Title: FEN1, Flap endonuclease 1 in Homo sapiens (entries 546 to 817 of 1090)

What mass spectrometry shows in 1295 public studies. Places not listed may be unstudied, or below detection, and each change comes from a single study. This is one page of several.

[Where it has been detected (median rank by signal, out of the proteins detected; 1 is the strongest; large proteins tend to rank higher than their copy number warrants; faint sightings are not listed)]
patient-derived glioblastoma cells	no. 1300 of 4100 (1 study)
umbilical cord blood	no. 930 of 2200 (1 study)
naive B cells	no. 1100 of 3300 (2 studies, 1000 to 1300)
prostate tumor xenograft	no. 770 of 1500 (1 study)
liver metastasis	no. 1700 of 7000 (1 study)
PEO1 cells	no. 1600 of 6300 (1 study)
Hs 766T cells	no. 980 of 2400 (2 studies, 770 to 1200)
skin fibroblasts	no. 1300 of 4400 (7 studies, 700 to 3100)
MRC-5 cells (Homo sapiens with Simian adenovirus Y25 with Severe acute respiratory syndrome coronavirus 2)	no. 1500 of 5900 (1 study)
head and neck squamous cell carcinoma tumor	no. 1900 of 9200 (1 study)
conventional CD4+ T cells	no. 1100 of 3000 (1 study)
RT-112 cells	no. 1000 of 2600 (2 studies, 470 to 1600)
intestinal organoid monolayers (Homo sapiens with microbial community)	no. 1600 of 6300 (1 study)
urothelial tumor cells	no. 1300 of 3700 (1 study)
keratinocytes	no. 1300 of 4100 (6 studies, 610 to 1900)
dermal microvascular endothelial cells	no. 1700 of 6700 (2 studies, 600 to 2800)
786-O cells	no. 960 of 2200 (1 study)
iPSC-derived microglia	no. 1700 of 6500 (3 studies, 1200 to 1800)
3D bone model	no. 1200 of 3300 (1 study)
breast cell lines	no. 1000 of 2300 (1 study)
colon submucosa/wall	no. 1200 of 3000 (1 study)
fibroblasts (Homo sapiens with human cytomegalovirus)	no. 1700 of 6600 (1 study)
H226 cells	no. 1200 of 3100 (1 study)
differentiated neural progenitor cells	no. 1600 of 5900 (1 study)
mesangial cells	no. 1800 of 6800 (1 study)
RH36 cells	no. 1400 of 4300 (1 study)
Huh7 cells (Homo sapiens with Dengue virus)	no. 920 of 1800 (1 study)
liver endothelial cells	no. 2000 of 8400 (1 study)
trophectoderm stem cells	no. 1200 of 3000 (1 study)
induced hepatocytes	no. 1700 of 5900 (1 study)
cardiac organoids	no. 1600 of 5200 (2 studies, 1300 to 1900)
urothelial cells (Homo sapiens with BK polyomavirus)	no. 1900 of 7500 (1 study)
lung tumor	no. 1500 of 4700 (5 studies, 1200 to 2400)
dental pulp stem cells	no. 1500 of 4400 (1 study)
OV231 cells	no. 1900 of 7200 (1 study)
melanoma	no. 1900 of 7300 (3 studies, 220 to 3000)
olfactory neuroepithelial cells	no. 1200 of 2900 (1 study)
pancreatic neuroendocrine neoplasm	no. 1900 of 7000 (1 study)
duodenum	no. 780 of 1200 (1 study)
skin tumor	no. 1900 of 6500 (1 study)
cortical organoids	no. 1600 of 4800 (5 studies, 750 to 2000)
urothelial cells	no. 2000 of 7500 (1 study)
microglia	no. 2000 of 7200 (1 study)
tumor interstitial fluid	no. 1100 of 2200 (1 study)
cortical plate	no. 1200 of 2600 (1 study)
cardiac endothelial cells	no. 2100 of 8400 (1 study)
bone marrow mesenchymal progenitor cells	no. 1400 of 3500 (1 study)
pancreatic cancer cells	no. 1900 of 6300 (3 studies, 1100 to 3300)
placenta barrier model	no. 2000 of 7000 (1 study)
endothelial colony forming cells	no. 2200 of 8300 (1 study)
cholangiocytes	no. 2100 of 7500 (1 study)
oral squamous cell carcinoma	no. 1600 of 4600 (1 study)
myotubes	no. 1400 of 3500 (2 studies, 890 to 1900)
skeletal muscle fibers	no. 1300 of 3200 (1 study)
endothelial cells	no. 1600 of 4300 (1 study)
drain fluid	no. 920 of 1500 (1 study)
BT-20 cells	no. 1900 of 6000 (2 studies, 1300 to 2400)
metastatic pancreatic ductal adenocarcinoma tumor	no. 2000 of 7000 (1 study)
osteoblasts	no. 2100 of 7100 (1 study)
foreskin fibroblasts	no. 1700 of 4900 (2 studies, 1100 to 2300)
colorectal tumor	no. 1600 of 4000 (5 studies, 1200 to 3100)
endometrium	no. 1600 of 4000 (1 study)
intrahepatic cholangiocarcinoma cell lines	no. 1300 of 2700 (1 study)
CD3+ T cells	no. 1400 of 3100 (1 study)
breast tumor	no. 1600 of 4100 (5 studies, 800 to 1700)
dermal fibroblasts	no. 1800 of 5300 (10 studies, middle half 1600 to 2200)
pancreatic tumor epithelium	no. 1400 of 3200 (1 study)
C3A cells	no. 1500 of 3400 (1 study)
astrocytes	no. 1600 of 4000 (3 studies, 540 to 2300)
epidermis	no. 1300 of 2600 (1 study)
epidermis of skin equivalent	no. 1600 of 3700 (1 study)
mesenchymal stem cells	no. 2200 of 6900 (2 studies, 1400 to 2900)
MCF7-TR cells	no. 1500 of 3100 (1 study)
pancreas	no. 2100 of 6200 (3 studies, 1700 to 3000)
iPSC-derived midbrain dopaminergic neurons	no. 2200 of 6800 (2 studies, 1300 to 3100)
glioblastoma primary cells	no. 1500 of 3200 (1 study)
ovarian carcinoma	no. 1800 of 4400 (1 study)
pleura	no. 2000 of 5500 (1 study)
adipose-derived stem cells	no. 1500 of 3100 (1 study)
skin mast cells	no. 1500 of 2900 (1 study)
skin	no. 1900 of 4700 (5 studies, 1500 to 2100)
adipose tissue mast cells	no. 1500 of 3000 (1 study)
granulosa cells	no. 1900 of 4600 (3 studies, 1200 to 2100)
ascending colon	no. 1300 of 2300 (1 study)
2-cell embryo	no. 2200 of 6100 (1 study)
lung	no. 2000 of 5300 (6 studies, 1200 to 3100)
ileum	no. 1700 of 3500 (1 study)
blood outgrowth endothelial cells	no. 2600 of 8300 (1 study)
THP-1 macrophages (Homo sapiens with Vaccinia virus)	no. 2400 of 7200 (1 study)
ABC-1 cells	no. 1600 of 3300 (1 study)
pancreatic tumor	no. 2600 of 8200 (2 studies, 2300 to 2900)
Huh7 cells (Homo sapiens with Poliovirus)	no. 1200 of 1800 (1 study)
choroid plexus organoids	no. 2300 of 6300 (1 study)
stem cell-derived cardiomyocyte aggregates	no. 1800 of 4000 (1 study)
retinal pigment epithelium	no. 2500 of 7100 (1 study)
alveolar type 2 epithelial cells	no. 1500 of 2600 (1 study)
gingival crevicular fluid (Homo sapiens with microbial community)	no. 1500 of 2500 (1 study)
gingival fibroblasts (Homo sapiens with Human alphaherpesvirus 1)	no. 2200 of 5200 (1 study)
iPSC-derived macrophages	no. 2000 of 4500 (4 studies, 2000 to 2400)
coronary artery endothelial cells	no. 2100 of 4700 (3 studies, 1700 to 2900)
intracellular in epithelial cells (Pseudomonas aeruginosa with Homo sapiens)	no. 2000 of 4200 (1 study)
heart	no. 1600 of 2800 (1 study)
colon	no. 2000 of 4400 (6 studies, 1300 to 2600)
HFF-1 cells (Homo sapiens with Monkeypox virus)	no. 1700 of 3000 (1 study)
jejunal mucosa	no. 2500 of 6400 (1 study)
RERF-LC-KJ cells	no. 1800 of 3300 (1 study)
cerebellum	no. 1900 of 3800 (3 studies, 1600 to 2600)
iPSC-derived astrocytes	no. 2600 of 6900 (3 studies, 1600 to 3100)
germinal vesicle oocytes	no. 2400 of 6000 (1 study)
monocyte-derived macrophages	no. 2400 of 5800 (4 studies, 1400 to 3300)
pancreatic ductal adenocarcinoma xenograft (Homo sapiens with Mus musculus)	no. 1700 of 2800 (1 study)
differentiated neurons	no. 1800 of 3200 (1 study)
bronchoalveolar lavage fluid	no. 2200 of 4600 (1 study)
midbrain organoids	no. 1600 of 2500 (1 study)
B cells	no. 1800 of 2900 (3 studies, 1300 to 1800)
esophagus	no. 2500 of 5900 (2 studies, 2100 to 2900)
dentate gyrus	no. 2300 of 4900 (1 study)
HFFF2 cells	no. 2700 of 6700 (1 study)
colon mucosa	no. 2200 of 4200 (3 studies, 2000 to 2200)
aortic smooth muscle cells	no. 2400 of 5300 (1 study)
N/TERT-1 keratinocytes	no. 2800 of 6900 (1 study)
melanoma tumor	no. 1800 of 2700 (1 study)
placental villi	no. 1900 of 3200 (1 study)
breast	no. 2800 of 6600 (2 studies, 1400 to 4200)
colon goblet cells	no. 2900 of 6800 (1 study)
hepatic stellate cells	no. 2800 of 6400 (1 study)
stratum corneum	no. 2100 of 3500 (1 study)
meibomian gland carcinoma cells	no. 2200 of 3800 (1 study)
proximal tubular epithelial cells	no. 2800 of 6400 (1 study)
skin organoid epidermis	no. 3000 of 7100 (1 study)
cardiac microtissues	no. 1900 of 2800 (1 study)
placental villi (Homo sapiens with Zika virus)	no. 2000 of 3200 (1 study)
spleen	no. 2000 of 3200 (1 study)
exocrine pancreas	no. 3000 of 6700 (1 study)
iPSC-derived retinal pigment epithelium	no. 3100 of 7600 (1 study)
exocrine pancreas parenchyma	no. 2800 of 5900 (1 study)
pancreatic stroma	no. 2700 of 5300 (1 study)
bronchial epithelial cells	no. 2200 of 3700 (3 studies, 820 to 2600)
kidney tubular epithelial cells	no. 3500 of 9200 (1 study)
hepatocytes	no. 2400 of 4300 (2 studies, 1300 to 3600)
bronchial epithelial cells (Homo sapiens with Severe acute respiratory syndrome-related coronavirus)	no. 2700 of 5400 (1 study)
urinary bladder	no. 2500 of 4600 (1 study)
glioblastoma tumor	no. 2100 of 3100 (1 study)
bronchial epithelial cells (Homo sapiens with Severe acute respiratory syndrome coronavirus 2)	no. 2700 of 5400 (1 study)
HFF cells infected with parasites (Toxoplasma gondii with Homo sapiens)	no. 2400 of 4000 (1 study)
brain	no. 2700 of 5100 (3 studies, 2000 to 2800)
cerebral cortex	no. 3000 of 6100 (2 studies, 2900 to 3100)
pancreatic islets	no. 3300 of 6900 (1 study)
monocyte-derived mature dendritic cells (Homo sapiens with Human alphaherpesvirus 2)	no. 2500 of 3800 (1 study)
coronary artery smooth muscle cells	no. 2500 of 3600 (2 studies, 2400 to 2600)
bone marrow mesenchymal stromal cells	no. 2900 of 4800 (2 studies, 2000 to 3700)
pheochromocytoma cells	no. 2500 of 3600 (1 study)
nasal epithelium ALI culture (Homo sapiens with Severe acute respiratory syndrome coronavirus 2)	no. 2800 of 4300 (1 study)
liver	no. 3000 of 4700 (8 studies, middle half 2000 to 3300)
synovial membrane	no. 3600 of 7000 (1 study)
nasal epithelium ALI culture	no. 2900 of 4300 (1 study)
liver spheroids	no. 3400 of 5900 (1 study)
prefrontal cortex	no. 4200 of 8500 (1 study)
anterior lens capsule	no. 3400 of 5500 (1 study)
kidney tubulointerstitium	no. 3900 of 6800 (1 study)
adrenal gland	no. 3900 of 6300 (1 study)
iPSC-derived endothelial cells	no. 4000 of 6700 (1 study)
articular chondrocytes	no. 4200 of 7200 (1 study)
organotypic epidermis	no. 4000 of 6700 (1 study)

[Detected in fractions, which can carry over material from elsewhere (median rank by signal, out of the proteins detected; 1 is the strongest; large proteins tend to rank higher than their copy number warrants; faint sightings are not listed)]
U2OS cells, nucleus	no. 74 of 3100 (1 study)
HL-60 cells, nucleus	no. 78 of 1900 (1 study)
SU-DHL-5 cells, chromatin	no. 140 of 3400 (1 study)
HD-MB03 cells, nucleus	no. 120 of 2200 (1 study)
KBM-7 cells, chromatin	no. 170 of 3200 (1 study)
naive pluripotent stem cells, chromatin	no. 230 of 5600 (1 study)
BEAS-2B cells, nucleus	no. 190 of 3600 (1 study)
HCT116 cells, nucleoli	no. 110 of 970 (1 study)
MDA-MB-231 cells, nucleus	no. 280 of 4600 (1 study)
HAP1 cells, nucleus	no. 200 of 2400 (1 study)
BLaER1 cells, chromatin	no. 320 of 4800 (1 study)
virions (Zaire ebolavirus with Homo sapiens)	no. 280 of 3300 (1 study)
ASC52telo cells, extracellular vesicles	no. 320 of 3700 (1 study)
MCF7 cells, membrane and organelle fraction	no. 230 of 1800 (1 study)
KG-1a cells, SMA-resistant membranes	no. 280 of 2700 (1 study)
RPE1 cells, DNA-protein cross-links	no. 260 of 2200 (1 study)
KU812 cells, RNA-binding proteome	no. 210 of 1400 (1 study)
HEK293 cells, nucleoplasm	no. 360 of 3700 (2 studies, 340 to 390)
REH cells, nucleus	no. 230 of 1400 (1 study)
NCI-H358 cells in decellularized lung scaffold, extracellular matrix extract (Homo sapiens with Rattus norvegicus)	no. 350 of 3000 (1 study)
IMR-90 cells, insoluble fraction	no. 560 of 7300 (1 study)
U2OS cells, SDS-insoluble fraction	no. 210 of 1000 (1 study)
THP-1 cells, culture medium	no. 320 of 2000 (1 study)
HEK293 cells, soluble fraction	no. 470 of 4300 (1 study)
fibroblasts, nucleus	no. 590 of 6600 (1 study)
MCF7 cells, nucleus	no. 230 of 980 (1 study)
fibroblasts, nucleus (Homo sapiens with Murine respirovirus)	no. 600 of 6600 (1 study)
U2OS cells, mitochondria	no. 340 of 2100 (1 study)
K562 cells, NP-40-soluble fraction	no. 550 of 5400 (1 study)
HCT116 cells, nucleus	no. 450 of 3100 (4 studies, 350 to 650)
SH-SY5Y cells, plasma membrane	no. 560 of 4600 (1 study)
colorectal cancer organoids, culture medium	no. 510 of 3700 (1 study)
SH-SY5Y cells, extracellular neuromelanin-like granules	no. 370 of 1900 (1 study)
HCT116 cells, cytoplasm	no. 470 of 3000 (2 studies, 430 to 510)
IMR-90 cells, soluble fraction	no. 730 of 7100 (1 study)
U2OS cells, mitochondria-enriched membranes	no. 540 of 3900 (1 study)
BEAS-2B cells, cytoplasm	no. 540 of 3800 (1 study)
16HBE14o- cells, microvesicles	no. 560 of 3800 (1 study)
kidney organoids, cellular fraction	no. 600 of 4100 (1 study)
HEK293T cells, lysosomes	no. 490 of 2700 (1 study)
HEK293 cells, chromatin	no. 630 of 4500 (1 study)
RPE1 cells, chromatin	no. 640 of 4600 (1 study)
neutrophils, cytosol	no. 370 of 1500 (1 study)
MDA-MB-231 cells, cytosol	no. 620 of 4200 (1 study)
glioblastoma cells, mitochondria-associated membranes	no. 840 of 7500 (1 study)
Huh7 cells, cytoplasm	no. 750 of 5700 (1 study)
HEK293T cells, FUS droplets	no. 480 of 2400 (1 study)
MDA-MB-231 cells, sheddome supernatant	no. 450 of 2100 (1 study)
HEK293F cells, cytoplasm	no. 760 of 5700 (1 study)
OE21 cells, culture medium	no. 350 of 1200 (1 study)
NCCIT cells, membranes	no. 590 of 3400 (1 study)
HEK293F cells, sucrose cushion pellet	no. 460 of 2000 (1 study)
Jurkat cells, nucleus	no. 450 of 1900 (1 study)
HEK293 cells, cytosol	no. 620 of 3500 (1 study)
SK-BR-3 cells, membranes	no. 540 of 2500 (1 study)
breast fibroblasts, extracellular vesicles	no. 480 of 1900 (1 study)
NBL-S cells, plasma membrane	no. 780 of 4800 (1 study)
Huh7 cells, culture medium	no. 420 of 1400 (1 study)
U2OS cells, mitochondrial membranes	no. 680 of 3600 (1 study)
SHEP21N cells, membranes	no. 640 of 3200 (1 study)
HAP1 cells, mitochondria	no. 600 of 2700 (1 study)
HCT116 cells, membranes	no. 640 of 3100 (2 studies, 640 to 650)
MOLM-13 cells, mitochondria	no. 530 of 2100 (1 study)
RPMI 8226 cells, cell surface	no. 490 of 1700 (1 study)
SiHa cells, cytoplasm	no. 550 of 2200 (1 study)
MEG-01 cells, secretome	no. 580 of 2300 (1 study)
MIA PaCa-2 cells, membranes	no. 570 of 2300 (1 study)
LoVo cells, culture medium	no. 550 of 2100 (1 study)
U937 cells, culture medium	no. 550 of 2100 (1 study)
neuroblastoma xenograft, plasma membrane	no. 800 of 4300 (1 study)
HEK293F cells, microsomes	no. 730 of 3500 (1 study)
COLO 205 cells, culture medium	no. 590 of 2200 (1 study)
iPSC-derived cardiac fibroblast matrix, decellularized extracellular matrix	no. 940 of 5700 (1 study)
PANC-1 cells, culture medium	no. 660 of 2800 (1 study)
PNT2 cells, membranes	no. 690 of 3000 (1 study)
Huh7 cells, nucleus	no. 820 of 4200 (1 study)
HCT116 cells, culture medium	no. 620 of 2500 (1 study)
C-33 A cells, cytoplasm	no. 610 of 2300 (1 study)
LoVo cells, extracellular vesicles	no. 570 of 2000 (1 study)
AMO-1 cells, cell surface	no. 640 of 2400 (2 studies, 510 to 770)
SW480 cells, extracellular vesicles	no. 580 of 2000 (1 study)
MDS-L cells, nucleus	no. 640 of 2400 (1 study)
HEK293F cells, nucleus	no. 940 of 5100 (1 study)
Jurkat cells, extracellular vesicles	no. 850 of 4100 (2 studies, 720 to 970)
Expi293F cells, extracellular vesicles	no. 710 of 2900 (1 study)
NB-EBC1 cells, plasma membrane	no. 950 of 5000 (1 study)
NGP cells, plasma membrane	no. 1000 of 5500 (1 study)
SW480 cells, culture medium	no. 640 of 2200 (1 study)
HEK293 cells, Sarkosyl-soluble fraction	no. 790 of 3300 (1 study)
HEK293 cells, culture medium	no. 690 of 2500 (1 study)
P493-6 cells, membranes	no. 730 of 2700 (1 study)
HEK293 cells, exported nanoparticle-condensate complexes	no. 710 of 2500 (1 study)
HIPEC cells, extracellular vesicles	no. 670 of 2200 (1 study)
pancreatic cancer cell lines, culture medium	no. 920 of 4100 (1 study)
T128 cells, cell surface	no. 760 of 2800 (1 study)
colorectal cancer cell lines, culture medium	no. 930 of 4100 (1 study)
KE-37 cells, centrosomes	no. 810 of 3000 (1 study)
HBEC34-KT cells, culture medium	no. 1100 of 5000 (1 study)
MDA-MB-231 cells, culture medium	no. 790 of 2700 (1 study)
KM12L4a cells, culture medium	no. 800 of 2700 (1 study)
NLF cells, plasma membrane	no. 1000 of 4300 (1 study)
vascular smooth muscle cells, extracellular vesicles	no. 960 of 3900 (1 study)
brain microvascular endothelial cells, extracellular vesicles	no. 830 of 2900 (1 study)
HCT116 cells, mitochondria	no. 810 of 2700 (1 study)
HEK293F cells, cytosol	no. 840 of 2900 (1 study)
pancreatic cancer cell lines, nucleus	no. 830 of 2800 (1 study)
16HBE14o- cells, microvesicles (Homo sapiens with Mycobacteroides abscessus)	no. 1100 of 4500 (1 study)
HEK293 cells, mitochondria	no. 1200 of 5600 (2 studies)